**ZNF211 – Zinc finger protein 211 in Homo sapiens**

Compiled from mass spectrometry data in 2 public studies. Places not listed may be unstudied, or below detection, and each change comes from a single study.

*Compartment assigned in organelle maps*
- nucleus: NCI-H1975 cells, NCI-H727 cells

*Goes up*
- WEHI-092 (10 µM, 6 h) vs DMSO — human DLD-1 colorectal cancer cells — quantified only in WEHI-092 6 h (n=5)
- WEHI-092 (6 h) vs DMSO — human DLD-1 colorectal adenocarcinoma cells — quantified only in WEHI-092 6 h (n=5)